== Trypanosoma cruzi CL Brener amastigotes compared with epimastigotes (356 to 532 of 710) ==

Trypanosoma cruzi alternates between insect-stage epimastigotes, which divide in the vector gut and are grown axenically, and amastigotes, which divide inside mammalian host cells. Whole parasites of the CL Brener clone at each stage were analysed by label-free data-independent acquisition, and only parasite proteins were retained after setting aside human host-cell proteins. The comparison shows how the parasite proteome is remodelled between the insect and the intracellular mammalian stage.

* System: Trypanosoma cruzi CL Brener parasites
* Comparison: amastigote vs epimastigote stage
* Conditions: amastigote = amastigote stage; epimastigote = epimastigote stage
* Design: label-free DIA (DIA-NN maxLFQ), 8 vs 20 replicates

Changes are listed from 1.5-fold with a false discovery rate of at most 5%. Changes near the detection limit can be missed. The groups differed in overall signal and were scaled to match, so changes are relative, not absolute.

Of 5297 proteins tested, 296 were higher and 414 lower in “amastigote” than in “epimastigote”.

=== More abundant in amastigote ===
* Tc00.1047053508277.120 – H/ACA ribonucleoprotein complex subunit 2 [Q4CQQ9]  3.7x, 8/8 agree
* Tc00.1047053506825.150 – Uncharacterized protein [Q4DZE8]  3.7x, 8/8 agree
* Tc00.1047053506595.104 – Ribosomal P protein AGP2beta-1, putative [Q4DLC2]  3.7x, 8/8 agree
* Tc00.1047053511279.50 – Uncharacterized protein [Q4CZY2]  3.7x, 8/8 agree
* Tc00.1047053508899.40 – RING-type domain-containing protein [Q4DMP8]  3.7x, 8/8 agree
* Tc00.1047053504149.124 – Uncharacterized protein [Q4DUQ0]  3.6x, 8/8 agree
* Tc00.1047053508659.9 – TPR-repeat-containing chaperone protein DnaJ, putative [Q4CTK1]  3.6x, 7/7 agree
* Tc00.1047053510181.9 – Myo-inositol-1-phosphate synthase, putative [Q4DDJ2]  3.6x, 8/8 agree
* Tc00.1047053504057.104 – Phosphatidylinositol-4-phosphate 5-kinase alpha, putative [Q4DSE4]  3.6x, 8/8 agree
* Tc00.1047053413605.10 – Kinesin, putative [Q4CMP8]  3.6x, 8/8 agree
* Tc00.1047053508153.400 – non-specific serine/threonine protein kinase [Q4E650]  3.6x, 8/8 agree
* Tc00.1047053510741.50 – Uncharacterized protein [Q4DRM0]  3.6x, 6/6 agree
* Tc00.1047053508175.110 – Damage-control phosphatase ARMT1-like metal-binding domain-containing protein [Q4E2Y3]  3.5x, 8/8 agree
* Tc00.1047053504163.80 – BILBO1 N-terminal domain-containing protein [Q4D4R6]  3.5x, 8/8 agree
* Tc00.1047053506781.50 – Dispersed gene family protein 1 (DGF-1), putative [Q4DBD6]  3.5x, 8/8 agree
* Tc00.1047053507849.70 – Uncharacterized protein [Q4D657]  3.5x, 8/8 agree
* Tc00.1047053509733.140 – Uncharacterized protein [Q4DWB8]  3.5x, 8/8 agree
* Tc00.1047053511051.30 – Nucleobase transporter, putative [Q4D5P5]  3.5x, 8/8 agree
* Tc00.1047053511499.50 – ubiquitinyl hydrolase 1 [Q4D1W6]  3.5x, 6/6 agree
* Tc00.1047053511733.80 – Myosin motor domain-containing protein [Q4D6Q7]  3.4x, 8/8 agree
* Tc00.1047053510719.250 – Cell division control protein 73 C-terminal domain-containing protein [Q4DXT3]  3.4x, 8/8 agree
* Tc00.1047053503899.70 – WW domain-containing protein [Q4DEK0]  3.4x, 8/8 agree
* Tc00.1047053507609.60 – Inositol-3-phosphate synthase [Q4DFC2]  3.4x, 8/8 agree
* Tc00.1047053508153.710 – PH domain-containing protein [Q4E622]  3.4x, 8/8 agree
* Tc00.1047053503399.20 – Hydrolase, alpha/beta fold family, putative [Q4CQ95]  3.4x, 8/8 agree
* Tc00.1047053504017.30 – Calponin-homology (CH) domain-containing protein [Q4D101]  3.3x, 8/8 agree
* Tc00.1047053503557.14 – Heat shock factor binding protein 1 [Q4CR70]  3.3x, 8/8 agree
* Tc00.1047053505999.170 – Uncharacterized protein [Q4DNV0]  3.2x, 8/8 agree
* Tc00.1047053505987.20 – WW domain-containing protein [Q4CY17]  3.2x, 8/8 agree
* Tc00.1047053507251.10 – Uncharacterized protein [Q4CQJ8]  3.2x, 8/8 agree
* Tc00.1047053504153.280 – Uncharacterized protein [Q4E2Q5]  3.2x, 8/8 agree
* Tc00.1047053508461.146 – Uncharacterized protein [Q4E4U7]  3.2x, 8/8 agree
* Tc00.1047053509793.20 – Kinetoplast DNA-associated protein [Q4CY63]  3.2x, 8/8 agree
* Tc00.1047053511353.10 – peptidylprolyl isomerase [Q4CZN2]  3.2x, 8/8 agree
* Tc00.1047053511725.80 – ABC transporter domain-containing protein [Q4DWI4]  3.2x, 8/8 agree
* Tc00.1047053506635.80 – hydroxymethylglutaryl-CoA lyase [Q4DIQ4]  3.2x, 8/8 agree
* Tc00.1047053503865.60 – Uncharacterized protein [Q4D6B6]  3.2x, 7/7 agree
* Tc00.1047053508949.30 – U2A'/phosphoprotein 32 family A C-terminal domain-containing protein [Q4CU70]  3.1x, 8/8 agree
* Tc00.1047053510729.220 – C3H1-type domain-containing protein [Q4DWW5]  3.1x, 8/8 agree
* KATNA1 – Katanin p60 ATPase-containing subunit A1 [Q4DLN7]  3.1x, 7/7 agree
* Tc00.1047053511729.50 – Uncharacterized protein [Q4CVX8]  3.1x, 8/8 agree
* Tc00.1047053504019.3 – Uncharacterized protein [Q4CT56]  3x, 8/8 agree
* Tc00.1047053506925.100 – Secretory carrier-associated membrane protein [Q4E4N8]  3x, 8/8 agree
* Tc00.1047053510355.210 – Uncharacterized protein [Q4DXG3]  2.9x, 7/7 agree
* Tc00.1047053508323.60 – Centrin, putative [Q4DQ49]  2.9x, 8/8 agree
* Tc00.1047053506301.60 – Uncharacterized protein [Q4D0L2]  2.9x, 8/8 agree
* Tc00.1047053507611.340 – Elks delta-like protein [Q4E3F8]  2.9x, 8/8 agree
* Tc00.1047053504105.120 – Epsin [Q4DZA0]  2.9x, 8/8 agree
* Tc00.1047053510381.40 – ERGIC and golgi family 3 [Q4CYV1]  2.8x, 8/8 agree
* Tc00.1047053507723.160 – Elks delta-like protein [Q4DQJ0]  2.8x, 8/8 agree
* Tc00.1047053510663.40 – CFAP410 C-terminal domain-containing protein [Q4D0X9]  2.8x, 8/8 agree
* Tc00.1047053511249.80 – Thioredoxin-like fold domain-containing protein [Q4DDY0]  2.8x, 8/8 agree
* Tc00.1047053510289.60 – Uncharacterized protein [Q4D5N0]  2.8x, 8/8 agree
* Tc00.1047053508461.290 – 4E-interacting protein [Q4E4T1]  2.8x, 8/8 agree
* Tc00.1047053508637.160 – Dual specificity protein phosphatase, putative [Q4DLI1]  2.8x, 8/8 agree
* Tc00.1047053508153.300 – Uncharacterized protein [Q4E660]  2.8x, 8/8 agree
* Tc00.1047053509561.80 – Plectin-like protein, putative [Q4DDV7]  2.8x, 8/8 agree
* Tc00.1047053506175.90 – Uncharacterized protein [Q4DET0]  2.7x, 5/5 agree
* Tc00.1047053504147.99 – Uncharacterized protein [Q4DZN5]  2.7x, 8/8 agree
* Tc00.1047053508355.130 – Uncharacterized protein [Q4E3B5]  2.7x, 8/8 agree
* Tc00.1047053511871.30 – Fe2OG dioxygenase domain-containing protein [Q4DK65]  2.7x, 8/8 agree
* Tc00.1047053508645.40 – Nucleoside transporter 1, putative [Q4CZW2]  2.7x, 8/8 agree
* Tc00.1047053507277.30 – DUF3456 domain-containing protein [Q4CYJ5]  2.7x, 8/8 agree
* Tc00.1047053506777.80 – serine--tRNA ligase [Q4DC68]  2.6x, 8/8 agree
* Tc00.1047053508479.180 – EF-hand domain-containing protein [Q4E2K6]  2.6x, 8/8 agree
* Tc00.1047053508209.30 – Transmembrane protein [Q4DFB8]  2.6x, 8/8 agree
* Tc00.1047053506829.10 – Dymeclin [Q4DDA0]  2.6x, 8/8 agree
* Tc00.1047053511293.60 – Kinesin, putative [Q4DDK9]  2.5x, 8/8 agree
* Tc00.1047053510301.50 – BILBO1 N-terminal domain-containing protein [Q4D0P7]  2.5x, 8/8 agree
* Tc00.1047053507933.10 – Plectin [Q4CVE1]  2.5x, 8/8 agree
* Tc00.1047053510409.50 – Regulatory subunit of protein kinase a-like protein [Q4D1T5]  2.5x, 8/8 agree
* Tc00.1047053508277.340 – MIF4G domain-containing protein [Q4E0W4]  2.5x, 8/8 agree
* Tc00.1047053511021.70 – ABC transporter, putative [Q4DAB4]  2.5x, 8/8 agree
* Tc00.1047053504177.20 – Fatty acyl CoA synthetase 2, putative [Q4CT78]  2.5x, 8/8 agree
* Tc00.1047053508707.220 – Uncharacterized protein [Q4E254]  2.4x, 8/8 agree
* Tc00.1047053506479.20 – Hikeshi-like C-terminal domain-containing protein [Q4CW49]  2.4x, 8/8 agree
* Tc00.1047053506247.30 – RNA editing complex protein MP63, putative [Q4E153]  2.4x, 8/8 agree
* Tc00.1047053508461.60 – Synaptojanin (N-terminal domain), putative [Q4E4V9]  2.4x, 8/8 agree
* Tc00.1047053511727.90 – V-type proton ATPase subunit a [Q4DY50]  2.4x, 8/8 agree
* Tc00.1047053507683.30 – Uncharacterized protein [Q4D2X1]  2.4x, 8/8 agree
* Tc00.1047053508175.100 – Uncharacterized protein [Q4E2Y4]  2.3x, 8/8 agree
* Tc00.1047053511309.30 – Hydrolase, alpha/beta fold family, putative [Q4D8H9]  2.3x, 8/8 agree
* Tc00.1047053509647.170 – Uncharacterized protein [Q4DPA1]  2.2x, 8/8 agree
* Tc00.1047053507641.230 – Uncharacterized protein [Q4DYQ2]  2.2x, 8/8 agree
* ARPC1 – Actin-related protein 2/3 complex subunit [Q4CTQ8]  2.2x, 8/8 agree
* Tc00.1047053506297.120 – PUB domain-containing protein [Q4E0Q7]  2.2x, 8/8 agree
* Tc00.1047053504117.9 – Uncharacterized protein [Q4CZ24]  2.2x, 7/7 agree
* Tc00.1047053511627.100 – RNA polymerase II-associated protein 3 [Q4D833]  2.2x, 8/8 agree

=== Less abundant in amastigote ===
* Tc00.1047053507603.130 – Uncharacterized protein [Q4DW15]  3.7x, 3/3 agree
* Tc00.1047053511807.284 – Carnitine O-palmitoyltransferase II, putative [Q4E1B6]  3.7x, 8/8 agree
* Tc00.1047053504153.120 – Frag1/DRAM/Sfk1 family [Q4E2S1]  3.7x, 8/8 agree
* Tc00.1047053509011.60 – Uncharacterized protein [Q4DDX0]  3.7x, 8/8 agree
* Tc00.1047053511385.30 – H(+)-exporting diphosphatase [Q4DKH4]  3.7x, 8/8 agree
* Tc00.1047053506975.40 – Aminoacylase, putative [Q4DGW6]  3.7x, 8/8 agree
* Tc00.1047053506693.50 – Uncharacterized protein [Q4CV63]  3.7x, 3/3 agree
* Tc00.1047053510285.60 – 2-methoxy-6-polyprenyl-1,4-benzoquinol methylase, mitochondrial [Q4DIT2]  3.6x, 8/8 agree
* Tc00.1047053506507.10 – N-acetylglucosamine-6-phosphate deacetylase-like protein, putative [Q4CZT5]  3.6x, 8/8 agree
* Tc00.1047053511439.50 – Metal-ion transporter, putative [Q4DAP4]  3.6x, 8/8 agree
* Tc00.1047053506177.30 – RING-type E3 ubiquitin transferase [Q4DHT9]  3.6x, 8/8 agree
* Tc00.1047053510879.210 – DM10 domain-containing protein [Q4DJW2]  3.6x, 8/8 agree
* Tc00.1047053479379.9 – Dynein heavy chain, putative [Q4CKF1]  3.6x, 8/8 agree
* Tc00.1047053508177.10 – Cilia- and flagella-associated protein 52 [Q4DF48]  3.6x, 8/8 agree
* Tc00.1047053508585.10 – Thioredoxin domain-containing protein [Q4CNF7]  3.5x, 8/8 agree
* Tc00.1047053507501.10 – Retrotransposon hot spot (RHS) protein, putative [Q4CX26]  3.5x, 8/8 agree
* Tc00.1047053507873.60 – Probable inactive acireductone dioxygenase [Q4CVG3]  3.5x, 8/8 agree
* Tc00.1047053506927.20 – Uncharacterized protein [Q4CP89]  3.5x, 8/8 agree
* Tc00.1047053508205.39 – Dynein light chain [Q4CUA2]  3.5x, 4/4 agree
* Tc00.1047053511389.90 – Large ribosomal subunit protein mL43 [Q4DIU3]  3.5x, 6/6 agree
* Tc00.1047053506289.40 – Uncharacterized protein [Q4DVZ8]  3.5x, 8/8 agree
* Tc00.1047053508543.90 – Calcium-transporting ATPase [Q4DSJ2]  3.5x, 4/4 agree
* Tc00.1047053508503.20 – Cytochrome c oxidase subunit V, putative [Q4D214]  3.4x, 8/8 agree
* Tc00.1047053504343.30 – Retrotransposon hot spot (RHS) protein, putative [Q4CT06]  3.4x, 7/7 agree
* Tc00.1047053509693.140 – RanBP2-type domain-containing protein [Q4DRB7]  3.4x, 2/2 agree
* Tc00.1047053506363.70 – Aminoacylase, putative [Q4DAI2]  3.4x, 8/8 agree
* Tc00.1047053408799.19 – Isopentenyl-diphosphate delta-isomerase, putative [Q4CLD8]  3.4x, 8/8 agree
* Tc00.1047053511127.100 – Vacuolar transporter chaperone complex subunit 4 [Q4E409]  3.4x, 8/8 agree
* Tc00.1047053504827.120 – Uncharacterized protein [Q4DNE2]  3.4x, 6/6 agree
* Tc00.1047053510339.80 – Uncharacterized protein [Q4DA68]  3.4x, 8/8 agree
* Tc00.1047053506829.90 – Uncharacterized protein [Q4DD93]  3.4x, 8/8 agree
* Tc00.1047053509569.100 – Nucleoside phosphorylase, putative [Q4DKS7]  3.3x, 8/8 agree
* Tc00.1047053509585.10 – Dynein heavy chain, putative [Q4CX46]  3.3x, 8/8 agree
* Tc00.1047053508095.20 – Methyltransferase, putative [Q4CTR8]  3.3x, 6/6 agree
* Tc00.1047053510121.70 – Major vault protein [Q4DQ22]  3.3x, 6/6 agree
* Tc00.1047053511909.60 – Thioredoxin-like fold domain-containing protein [Q4D4W9]  3.3x, 8/8 agree
* Tc00.1047053511367.290 – CFA20 domain-containing protein [Q4DYG6]  3.3x, 8/8 agree
* Tc00.1047053463155.20 – Retrotransposon hot spot (RHS) protein, putative [Q4CU66]  3.3x, 8/8 agree
* Tc00.1047053511671.100 – Uncharacterized protein [Q4DGL6]  3.3x, 5/5 agree
* Tc00.1047053511901.30 – GP-PDE domain-containing protein [Q4CRB4]  3.2x, 8/8 agree
* Tc00.1047053511517.120 – Uncharacterized protein [Q4DMT8]  3.2x, 7/7 agree
* Tc00.1047053509445.39 – Glutamate dehydrogenase, putative [Q4CR18]  3.2x, 8/8 agree
* CYP51 – Sterol 14-alpha demethylase [Q7Z1V1]  3.2x, 8/8 agree
* Tc00.1047053507063.150 – Uncharacterized protein [Q4E017]  3.2x, 8/8 agree
* Tc00.1047053507603.230 – Hydroxyacylglutathione hydrolase, putative [Q4DW06]  3.2x, 8/8 agree
* Tc00.1047053508543.140 – Electron transfer flavoprotein-ubiquinone oxidoreductase [Q4DSI7]  3.2x, 8/8 agree
* Tc00.1047053506821.210 – NADH-cytochrome b5 reductase [Q4DNM4]  3.2x, 8/8 agree
* Tc00.1047053510533.150 – Right handed beta helix domain-containing protein [Q4DX00]  3.2x, 7/7 agree
* Tc00.1047053507601.70 – Dihydrolipoamide acetyltransferase component of pyruvate dehydrogenase complex [Q4DDM3]  3.1x, 8/8 agree
* Tc00.1047053511249.44 – Vacuolar transporter chaperone, putative [Q4DDY3]  3.1x, 7/7 agree
* Tc00.1047053506605.40 – VWFA domain-containing protein [Q4DUX7]  3.1x, 7/7 agree
* Tc00.1047053504157.10 – Heterogeneous nuclear ribonucleoprotein H/F, putative [Q4DGN8]  3.1x, 8/8 agree
* Tc00.1047053510099.20 – Uncharacterized protein [Q4DAF0]  3.1x, 8/8 agree
* Tc00.1047053506779.20 – Uncharacterized protein [Q4DME7]  3.1x, 6/6 agree
* Tc00.1047053507555.80 – Retrotransposon hot spot (RHS) protein, putative [Q4D5T6]  3.1x, 8/8 agree
* Tc00.1047053507867.60 – Protein phosphatase 1, regulatory subunit, putative [Q4DCD6]  3x, 8/8 agree
* Tc00.1047053509109.130 – Protein tyrosine phosphatase PRL-1 [Q4DQM3]  3x, 8/8 agree
* Tc00.1047053506657.40 – ADP/ATP translocase, putative [Q4D426]  3x, 8/8 agree
* Tc00.1047053509455.120 – Peptide chain release factor 1, putative [Q4DIB4]  3x, 8/8 agree
* Tc00.1047053511303.150 – Phosphoribulokinase/uridine kinase domain-containing protein [Q4DSK1]  3x, 8/8 agree
* Tc00.1047053509967.40 – YbaK/aminoacyl-tRNA synthetase-associated domain-containing protein [Q4DLP0]  3x, 8/8 agree
* Tc00.1047053504109.200 – Retrotransposon hot spot (RHS) protein, putative [Q4DR27]  3x, 8/8 agree
* Tc00.1047053510529.30 – Uncharacterized protein [Q4CW80]  3x, 8/8 agree
* Tc00.1047053510963.90 – Elongation factor 2, putative [Q4D3T1]  3x, 8/8 agree
* Tc00.1047053503483.9 – Retrotransposon hot spot (RHS) protein, putative [Q4CMA6]  3x, 8/8 agree
* Tc00.1047053504071.30 – AMP-dependent synthetase/ligase domain-containing protein [Q4D757]  2.9x, 7/7 agree
* Tc00.1047053506247.40 – Ribosomal protein L1p/L10e family [Q4E152]  2.9x, 8/8 agree
* Tc00.1047053506559.70 – DoxX [Q4E5C0]  2.9x, 8/8 agree
* Tc00.1047053503607.4 – Retrotransposon hot spot (RHS) protein, putative [Q4CTC0]  2.9x, 6/6 agree
* Tc00.1047053511283.290 – Uncharacterized protein [Q4E2T2]  2.9x, 8/8 agree
* Tc00.1047053510763.30 – Short-chain dehydrogenase [Q4D1N5]  2.9x, 6/6 agree
* Tc00.1047053509747.40 – Macro domain-containing protein [Q4DD79]  2.9x, 8/8 agree
* Tc00.1047053506239.20 – Peptidase M24 domain-containing protein [Q4D031]  2.9x, 8/8 agree
* Tc00.1047053511517.110 – Uncharacterized protein [Q4DMT9]  2.9x, 8/8 agree
* Tc00.1047053508533.10 – DUF7623 domain-containing protein [Q4D4Y8]  2.9x, 4/4 agree
* Tc00.1047053508461.400 – Nucleoside diphosphate kinase, putative [Q4E4R9]  2.9x, 8/8 agree
* Tc00.1047053503935.20 – dihydrolipoyllysine-residue succinyltransferase [Q4CNP4]  2.9x, 8/8 agree
* Tc00.1047053505193.100 – Methyltransferase domain containing protein [Q4DDB3]  2.9x, 8/8 agree
* Tc00.1047053507073.40 – Uncharacterized protein [Q4CX80]  2.8x, 6/6 agree
* Tc00.1047053510353.10 – Major vault protein [Q4CUM2]  2.8x, 8/8 agree
* Tc00.1047053510311.90 – Quinone oxidoreductase, putative [Q4DTF4]  2.8x, 8/8 agree
* Tc00.1047053508817.130 – carbonic anhydrase [Q4DKE0]  2.8x, 8/8 agree
* Tc00.1047053504141.20 – Ribosomal protein L9 domain-containing protein [Q4CMC0]  2.8x, 8/8 agree
* Tc00.1047053506859.130 – Uncharacterized protein [Q4DVG2]  2.8x, 5/5 agree
* Tc00.1047053506559.350 – asparagine--tRNA ligase [Q4E595]  2.8x, 8/8 agree
* Tc00.1047053509399.20 – Metacaspase, putative [Q4DUN5]  2.8x, 8/8 agree
* Tc00.1047053509985.20 – Uncharacterized protein [Q4CZT2]  2.8x, 8/8 agree
* Tc00.1047053508461.340 – Chromosome passenger complex (CPC) protein INCENP N terminal [Q4E4S6]  2.8x, 6/6 agree
* Tc00.1047053503703.70 – Uncharacterized protein [Q4D864]  2.7x, 8/8 agree